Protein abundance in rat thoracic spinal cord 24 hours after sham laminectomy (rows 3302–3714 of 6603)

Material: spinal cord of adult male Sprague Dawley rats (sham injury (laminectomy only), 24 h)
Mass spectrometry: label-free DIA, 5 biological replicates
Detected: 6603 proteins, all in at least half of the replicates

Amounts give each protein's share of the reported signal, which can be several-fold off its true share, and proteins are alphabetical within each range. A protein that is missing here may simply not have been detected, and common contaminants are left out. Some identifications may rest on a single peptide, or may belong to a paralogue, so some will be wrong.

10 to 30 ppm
Aarsd1 Alanyl-tRNA editing protein Aarsd1
Abca7 ATP-binding cassette sub-family A member 7
Abcb8 Mitochondrial potassium channel ATP-binding subunit
Abcc1 Multidrug resistance-associated protein 1
Abcd2 ATP-binding cassette sub-family D member 2
Ablim1 Actin-binding LIM protein 1
Abtb3 Ankyrin repeat- and BTB/POZ domain-containing protein 3
Acot8 Acyl-coenzyme A thioesterase 8
Acox3 Peroxisomal acyl-coenzyme A oxidase 3
Acp2 Lysosomal acid phosphatase
Acsl5 Long-chain-fatty-acid--CoA ligase 5
Ada Adenosine deaminase
Adcy9 Adenylate cyclase type 9
Adgrg1 Adhesion G-protein coupled receptor G1
Adgrl1 Adhesion G protein-coupled receptor L1
Adh1 Alcohol dehydrogenase 1
Adhfe1 Hydroxyacid-oxoacid transhydrogenase, mitochondrial
Adprs ADP-ribosylhydrolase ARH3
Ahi1 Jouberin
Aif1l Allograft inflammatory factor 1-like
Ajm1 Apical junction component 1 homolog
Akt2 RAC-beta serine/threonine-protein kinase
Akt3 RAC-gamma serine/threonine-protein kinase
Aldh16a1 Aldehyde dehydrogenase family 16 member A1
Ampd3 AMP deaminase 3
Anapc4 Anaphase-promoting complex subunit 4
Ankmy2 Ankyrin repeat and MYND domain-containing protein 2
Ankrd44 Ankyrin repeat domain 44
Aoc3 Amine oxidase [copper-containing] 3
Ap3s2 Adaptor related protein complex 3 subunit sigma 2
Aplp1 Amyloid beta precursor like protein 1
Aplp2 Amyloid beta precursor like protein 2
Aqp1 Aquaporin-1
Arhgef10 Rho guanine nucleotide exchange factor 10
Arhgef6 Rho guanine nucleotide exchange factor 6
Arpc1b Actin-related protein 2/3 complex subunit 1B
Ascc1 Activating signal cointegrator 1 complex subunit 1
Asmtl Acetylserotonin O-methyltransferase-like
Atat1 Alpha-tubulin N-acetyltransferase 1
Atcay Caytaxin
Atp8a2 Phospholipid-transporting ATPase
Atpaf2 ATP synthase mitochondrial F1 complex assembly factor 2
Atrn Attractin
Avl9 AVL9 cell migration associated
Bag2 BAG family molecular chaperone regulator 2
Banf1 Barrier-to-autointegration factor
Bcar1 Breast cancer anti-estrogen resistance protein 1
Bckdk Branched-chain alpha-ketoacid dehydrogenase kinase
Bet1 BET1 homolog
Bltp1 Bridge-like lipid transfer protein family member 1
Bltp2 Bridge-like lipid transfer protein family member 2
Bnip1 Vesicle transport protein SEC20
Bpnt2 Golgi-resident adenosine 3',5'-bisphosphate 3'-phosphatase
Brcc3 Lys-63-specific deubiquitinase BRCC36
Brsk2 Serine/threonine-protein kinase BRSK2
Bscl2 Seipin
Bub3 BUB3 mitotic checkpoint protein
C2cd2 C2 calcium-dependent domain containing 2
C9h2orf88 Small membrane A-kinase anchor protein
Calb1 Calbindin
Calcoco1 Calcium-binding and coiled-coil domain-containing protein 1
Cavin3 Caveolae-associated protein 3
Ccdc136 Coiled-coil domain containing 136
Ccs Copper chaperone for superoxide dismutase
Cd180 CD180 antigen
Cdip1 Cell death-inducing p53-target protein 1
Celf1 CUGBP Elav-like family member 1
Chdh Choline dehydrogenase, mitochondrial
Chmp1a Charged multivesicular body protein 1A
Chpt1 Cholinephosphotransferase 1
Ckap4 Cytoskeleton-associated protein 4
Clcn6 Chloride channel protein
Clybl Citramalyl-CoA lyase, mitochondrial
Coa6 Cytochrome c oxidase assembly factor 6 homolog
Cog6 Conserved oligomeric Golgi complex subunit 6
Col15a1 Collagen alpha-1(XV) chain
Commd10 COMM domain containing 10
Coq10a Coenzyme Q-binding protein COQ10 homolog B, mitochondrial
Cpox Oxygen-dependent coproporphyrinogen-III oxidase, mitochondrial
Cpsf1 Cleavage and polyadenylation specificity factor subunit 1
Crbn Protein cereblon
Cspg4 Chondroitin sulfate proteoglycan 4
Cybc1 Cytochrome b-245 chaperone 1
Cybrd1 Plasma membrane ascorbate-dependent reductase CYBRD1
Cyp2s1 Cytochrome P450
Cyp7b1 25-hydroxycholesterol 7-alpha-hydroxylase
Cyth2 Cytohesin-2
Daam1 Disheveled-associated activator of morphogenesis 1
Daglb Diacylglycerol lipase-beta
Dap3 Small ribosomal subunit protein mS29
Dapk3 Death-associated protein kinase 3
Dcaf7 DDB1- and CUL4-associated factor 7
Dcun1d2 Defective in cullin neddylation 1 domain containing 2
Dcxr L-xylulose reductase
Ddx46 Probable ATP-dependent RNA helicase DDX46
Dgkq Diacylglycerol kinase theta
Dhrs1 Dehydrogenase/reductase SDR family member 1
Diablol1 Diablo IAP-binding mitochondrial protein
Dmac2l ATP synthase subunit s, mitochondrial
Dnajc10 DnaJ homolog subfamily C member 10
Dnajc16 DnaJ homolog subfamily C member 16
Dnph1 5-hydroxymethyl-dUMP N-hydrolase
Dock9 Dedicator of cytokinesis protein 9
Dpm3 Dolichol-phosphate mannosyltransferase subunit 3
Eif2a Eukaryotic translation initiation factor 2A
Enah Protein enabled homolog
Enpp2 Autotaxin
Enpp5 Ectonucleotide pyrophosphatase/phosphodiesterase family member 5
ENSRNOG00000067246 RRM domain-containing protein
Ephx1 Epoxide hydrolase 1
Erap1 Endoplasmic reticulum aminopeptidase 1
Erc1 ELKS/Rab6-interacting/CAST family member 1
Ero1a ERO1-like protein alpha
Etl4 Enhancer trap locus 4
Faf1 FAS-associated factor 1
Fam114a2 Family with sequence similarity 114, member A2
Fam120b Constitutive coactivator of peroxisome proliferator-activated receptor gamma
Fam136a Protein FAM136A
Fam234b Protein FAM234B
Fbxl15 F-box/LRR-repeat protein 15
Fbxo6 F-box only protein 6
Fermt3 FERM domain containing kindlin 3
Fibp FGF1 intracellular binding protein
Fsd1l Fibronectin type III and SPRY domain containing 1-like
Fubp3 Far upstream element binding protein 3
Fuca1 Tissue alpha-L-fucosidase
G3bp1 Ras GTPase-activating protein-binding protein 1
Gad1 Glutamate decarboxylase 1
Gar1 H/ACA ribonucleoprotein complex subunit 1
Gatd1 Glutamine amidotransferase-like class 1 domain-containing protein 1
Gba2 Non-lysosomal glucosylceramidase
Gbf1 Golgi-specific brefeldin A-resistance guanine nucleotide exchange factor 1
Gemin5 Gem-associated protein 5
Gfra1 GDNF family receptor alpha-1
Ggct Gamma-glutamylcyclotransferase
Glmn Glomulin, FKBP associated protein
Gm2a Ganglioside GM2 activator
Gmpr2 GMP reductase
Gna12 Guanine nucleotide-binding protein subunit alpha-12
Gng13 Guanine nucleotide-binding protein G(I)/G(S)/G(O) subunit gamma-13
Gnpda1 Glucosamine-6-phosphate isomerase
Golga4 Golgin subfamily A member 4
Golt1b Golgi transport 1B
Gpat3 Glycerol-3-phosphate acyltransferase 3
Gpr158 Metabotropic glycine receptor
Grpel1 GrpE protein homolog 1, mitochondrial
Gtf2i General transcription factor II-I
Gucy1a2 Guanylate cyclase soluble subunit alpha-2
Gulp1 PTB domain-containing engulfment adapter protein 1
Hap1 Huntingtin-associated protein 1
Hectd3 E3 ubiquitin-protein ligase HECTD3
Hecw2 HECT-type E3 ubiquitin transferase
Higd2a HIG1 hypoxia inducible domain family, member 2A
Hsp90aa1-ps16 Heat shock protein 90 alpha family class A member 1, pseudogene 16
Iffo1 Intermediate filament family orphan 1
Igdcc4 Immunoglobulin superfamily DCC subclass member 4
Igf2r Cation-independent mannose-6-phosphate receptor
Iqgap2 IQ motif containing GTPase activating protein 2
Isg15 Ubiquitin-like protein ISG15
Itgb4 Integrin beta-4
Itm2b Integral membrane protein 2B
Josd1 Josephin-1
Jpt2 Jupiter microtubule associated homolog 2
Kank4 KN motif and ankyrin repeat domain-containing protein 4
Kazn Kazrin
Kcnc1 Voltage-gated potassium channel KCNC1
Kctd12b Potassium channel tetramerisation domain containing 12b
Kctd16 Potassium channel tetramerization domain containing 16
Kif3a Kinesin-like protein
Kif3b Kinesin-like protein
Klhdc7a Kelch domain containing 7A
Lamtor3 Ragulator complex protein LAMTOR3
Larp1 La ribonucleoprotein 1, translational regulator
Ldlrap1 Low density lipoprotein receptor adapter protein 1
Lgals8 Galectin-8
Lgalsl Galectin
Lias Lipoyl synthase, mitochondrial
Lipa Lysosomal acid lipase/cholesteryl ester hydrolase
Lmbrd1 Lysosomal cobalamin transport escort protein LMBD1
Lmf2 Lipase maturation factor 2
Lpar1 Lysophosphatidic acid receptor 1
Lrrc8d Volume-regulated anion channel subunit LRRC8D
Lrrfip2 Leucine-rich repeat flightless-interacting protein 2
Lsm2 Protein G7b
Luzp1 Leucine zipper protein 1
Lyn Tyrosine-protein kinase Lyn
Lyrm1 LYR motif-containing protein 1
Lyrm4 LYR motif containing 4
Magi3 Membrane-associated guanylate kinase, WW and PDZ domain-containing protein 3
Map3k4 Mitogen-activated protein kinase kinase kinase 4
Mapk8ip2 C-Jun-amino-terminal kinase-interacting protein 2
Mapk9 Mitogen-activated protein kinase 9
Marchf5 E3 ubiquitin-protein ligase MARCHF5
Marcksl1 MARCKS-related protein
Mbnl2 Muscleblind-like protein 2
Mboat7 Lysophospholipid acyltransferase 7
Mest Mesoderm-specific transcript homolog protein
Mettl13 eEF1A lysine and N-terminal methyltransferase
Mettl9 Methyltransferase 9, His-X-His N1(pi)-histidine
Mfap2 Microfibril associated protein 2
Mfap5 Microfibril associated protein 5
Mfn1 Mitofusin-1
Mical3 F-actin monooxygenase
Mlycd Malonyl-CoA decarboxylase, mitochondrial
Mmut Methylmalonyl-CoA mutase, mitochondrial
Mob2 MOB kinase activator 2
Mob4 MOB-like protein phocein
Mprip Myosin phosphatase Rho-interacting protein
Mras Ras-related protein M-Ras
Mrpl16 Large ribosomal subunit protein uL16m
Mrpl18 Large ribosomal subunit protein uL18m
Mrps27 Small ribosomal subunit protein mS27
Mrps7 Small ribosomal subunit protein uS7m
Mt-nd2 NADH-ubiquinone oxidoreductase chain 2
Mta1 Metastasis-associated protein MTA1
Mtdh Protein LYRIC
Mtmr1 phosphatidylinositol-3,5-bisphosphate 3-phosphatase
Mtmr6 Phosphatidylinositol-3,5-bisphosphate 3-phosphatase MTMR6
Mycbp2 E3 ubiquitin-protein ligase MYCBP2
Myl1 Myosin light chain 1/3, skeletal muscle isoform
Myo9a Unconventional myosin-IXa
Myo9b Unconventional myosin-IXb
Naa20 N-alpha-acetyltransferase 20
Naa25 N-alpha-acetyltransferase 25, NatB auxiliary subunit
Naa50 N-alpha-acetyltransferase 50
Naga Alpha-N-acetylgalactosaminidase
Naxd ATP-dependent (S)-NAD(P)H-hydrate dehydratase
Ncbp1 Nuclear cap-binding protein subunit 1
Ncs1 Neuronal calcium sensor 1
Nebl Nebulette
Necap2 Adaptin ear-binding coat-associated protein 2
Nelfb Negative elongation factor complex member B
Niban2 Protein Niban 2
Nipa1 NIPA magnesium transporter 1
Nisch Nischarin
Nlgn3 Neuroligin-3
Nmrk1 Nicotinamide riboside kinase 1
Nop56 Nucleolar protein 56
Nploc4 Nuclear protein localization protein 4 homolog
Npr2 Atrial natriuretic peptide receptor 2
Nras GTPase NRas
Nt5dc2 5'-nucleotidase domain-containing protein 2
Nub1 Negative regulator of ubiquitin-like proteins 1
Nudt11 Nudix hydrolase 11
Nudt12 NAD-capped RNA hydrolase NUDT12
Nup62 Nuclear pore glycoprotein p62
Opa3 Outer mitochondrial membrane lipid metabolism regulator OPA3
Oscp1 Protein OSCP1
Otud7b OTU domain-containing protein 7B
P2rx7 P2X purinoceptor 7
Pam16 Mitochondria-associated granulocyte macrophage CSF-signaling molecule
Parvb Parvin, beta
Pcid2 PCI domain-containing protein 2
Pdp1 [Pyruvate dehydrogenase [acetyl-transferring]]-phosphatase 1, mitochondrial
Penk Proenkephalin-A
Pex11b Peroxisomal biogenesis factor 11 beta
Pfkfb2 6-phosphofructo-2-kinase/fructose-2,6-bisphosphatase 2
Pgam2 Phosphoglycerate mutase 2
Pgam5 Serine/threonine-protein phosphatase PGAM5, mitochondrial
Pgm2l1 Phosphoglucomutase 2-like 1
Phaf1 Phagosome assembly factor 1
Pip4p2 Type 2 phosphatidylinositol 4,5-bisphosphate 4-phosphatase
Pitpnm2 Phosphatidylinositol transfer protein, membrane-associated 2
Pkn2 Serine/threonine-protein kinase N2
Plcg1 1-phosphatidylinositol 4,5-bisphosphate phosphodiesterase gamma-1
Plscr3 Phospholipid scramblase 3
Polr2e DNA-directed RNA polymerases I, II, and III subunit RPABC1
Ppfia4 Liprin-alpha-4
Ppfibp1 PPFIA binding protein 1
Ppm1b Protein phosphatase 1B
Prpf4 U4/U6 small nuclear ribonucleoprotein Prp4
Psmf1 Proteasome inhibitor PI31 subunit
Psmg2 Proteasome assembly chaperone 2
Psph Phosphoserine phosphatase
Ptdss2 Phosphatidylserine synthase 2
Ptk2b Protein-tyrosine kinase 2-beta
Ptp4a2 Protein tyrosine phosphatase type IVA 2
Ptpn1 Tyrosine-protein phosphatase non-receptor type 1
Puf60 Poly(U)-binding-splicing factor PUF60
Pum2 Pumilio RNA-binding family member 2
Qprt Nicotinate-nucleotide pyrophosphorylase [carboxylating]
Rab11fip5 Rab11 family-interacting protein 5
Rab13 Ras-related protein Rab-13
Rab24 Ras-related protein Rab-24
Rab33a RAB33A, member RAS oncogene family
Rabgef1 Rab5 GDP/GTP exchange factor
Rad21 RAD21 cohesin complex component
Raf1 RAF proto-oncogene serine/threonine-protein kinase
Ranbp3 Ran-binding protein 3
Retsat All-trans-retinol 13,14-reductase
Rhot2 Mitochondrial Rho GTPase 2
Rig1 Antiviral innate immune response receptor RIG-I
Rmdn1 Regulator of microtubule dynamics protein 1
Rnf170 E3 ubiquitin-protein ligase RNF170
Rnps1 RNA-binding protein with serine-rich domain 1
Ro60 RNA-binding protein RO60
Rpl6 Large ribosomal subunit protein eL6
Rpl7-ps3 Ab2-073
Rps6ka3 Ribosomal protein S6 kinase
Rps6kb1 Ribosomal protein S6 kinase beta-1
Rraga Ras-related GTP-binding protein A
Sae1 SUMO-activating enzyme subunit 1
Safb Scaffold attachment factor B1
Scamp4 Secretory carrier-associated membrane protein 4
Scfd2 Sec1 family domain containing 2
Scg3 Secretogranin-3
Scn1a Sodium channel protein type 1 subunit alpha
Sco1 Synthesis of cytochrome C oxidase 1
Scyl1 N-terminal kinase-like protein
Sec16a Protein transport protein sec16
Sel1l Protein sel-1 homolog 1
Serpina3n Serine protease inhibitor A3N
Sf3b2 Splicing factor 3b, subunit 2
Sgk3 Serine/threonine-protein kinase Sgk3
Sgsm1 Small G protein signaling modulator 1
Sipa1l2 Signal-induced proliferation-associated 1-like protein 2
Slc12a9 Solute carrier family 12 member 9
Slc24a2 Sodium/potassium/calcium exchanger 2
Slc25a24 Mitochondrial adenyl nucleotide antiporter SLC25A24
Slc25a34 Solute carrier family 25 member 34
Slc43a2 Large neutral amino acids transporter small subunit 4
Slc7a11 Cystine/glutamate transporter
Slc7a2 Cationic amino acid transporter 2
Slirp SRA stem-loop-interacting RNA-binding protein, mitochondrial
Smc1a Structural maintenance of chromosomes protein 1A
Smc3 Structural maintenance of chromosomes protein 3
Smu1 WD40 repeat-containing protein SMU1
Snap23 Synaptosomal-associated protein 23
Snrnp40 U5 small nuclear ribonucleoprotein 40 kDa protein
Snx30 Sorting nexin-30
Sorbs2 Sorbin and SH3 domain-containing protein 2
Sos2 SOS Ras/Rho guanine nucleotide exchange factor 2
Spag9 C-Jun-amino-terminal kinase-interacting protein 4
Sptb Spectrin beta chain
Srgap2 SLIT-ROBO Rho GTPase-activating protein 2
Srp68 Signal recognition particle subunit SRP68
Srsf10 Serine/arginine-rich splicing factor 10
Stard10 START domain-containing protein 10
Stk11 Serine/threonine-protein kinase STK11
Stk32c Serine/threonine-protein kinase 32C
Stk4 Serine/threonine-protein kinase 4
Stmn3 Stathmin-3
Strn4 Striatin-4
Stx16 Syntaxin-16
Sun1 Sad1 and UNC84 domain containing 1
Svil Supervillin
Synj2 Synaptojanin-2
Syt3 Synaptotagmin-3
Sytl2 Synaptotagmin-like protein 2
Tbc1d10b TBC1 domain family, member 10b
Tbc1d24 TBC1 domain family member 24
Tbk1 Serine/threonine-protein kinase TBK1
Tbl2 Transducin beta-like protein 2
Tex264 Testis expressed 264
Tgfbrap1 Transforming growth factor, beta receptor associated protein 1
Thnsl1 Threonine synthase-like 1
Thsd7a Thrombospondin type-1 domain-containing protein 7A
Tial1 Nucleolysin TIAR
Timm23 Mitochondrial import inner membrane translocase subunit Tim23
Tk2 Thymidine kinase 2, mitochondrial
Tmco1 Calcium load-activated calcium channel
Tmem160 Transmembrane protein 160
Tmem43 Transmembrane protein 43
Tmem63b Transmembrane protein 63B
Tmem9 Tmem9 protein
Tmtc3 Protein O-mannosyl-transferase TMTC3
Tor1aip1 Torsin-1A-interacting protein 1
Tp53bp1 TP53-binding protein 1
Tph2 Tryptophan 5-hydroxylase 2
Trappc1 Trafficking protein particle complex subunit 1
Trnt1 CCA tRNA nucleotidyltransferase 1, mitochondrial
Tsc1 Hamartin
Ttbk1 non-specific serine/threonine protein kinase
Ttc38 Tetratricopeptide repeat protein 38
Ttyh2 Protein tweety homolog
Tubgcp2 Gamma-tubulin complex component
Tubgcp3 Tubulin gamma complex component 3
Txn2 Thioredoxin, mitochondrial
Txndc12 Thioredoxin domain-containing protein 12
Ube2i SUMO-conjugating enzyme UBC9
Ubl4a Ubiquitin-like protein 4A
Ubr1 E3 ubiquitin-protein ligase
Ufsp2 Ufm1-specific protease 2
Ugt2b34l1 UDP-glucuronosyltransferase
Unc13c Protein unc-13 homolog C
Unc45a Protein unc-45 homolog A
Usp10 Ubiquitin carboxyl-terminal hydrolase 10
Usp13 Ubiquitin carboxyl-terminal hydrolase
Usp30 Ubiquitin carboxyl-terminal hydrolase 30
Usp32 Ubiquitin carboxyl-terminal hydrolase 32
Usp8 Ubiquitin carboxyl-terminal hydrolase 8
Uvrag UV radiation resistance associated
Vcam1 Vascular cell adhesion protein 1
Vps37c VPS37C subunit of ESCRT-I
Vps39 VPS39 subunit of HOPS complex
Vti1b Vesicle transport through interaction with t-SNAREs homolog 1B
Wdr11 WD repeat-containing protein 11
Wdr48 WD repeat-containing protein 48
Wdr81 WD repeat-containing protein 81
Wdr82 WD repeat-containing protein 82
Wdr91 WD repeat-containing protein 91
Wfs1 Wolframin
Wipf2 WAS/WASL interacting protein family, member 2
Xrcc6 X-ray repair cross-complementing protein 6
Yars2 Tyrosine--tRNA ligase, mitochondrial
Zc2hc1a Zinc finger C2HC domain-containing protein 1A
Zc3h7b Zinc finger CCCH-type containing 7B
Zdhhc17 Palmitoyltransferase ZDHHC17
Zfp330 Zinc finger protein 330
Zfpl1 Zinc finger protein-like 1
Zfyve27 Protrudin
Znrd2 Zinc ribbon domain containing 2
Zyx Zyxin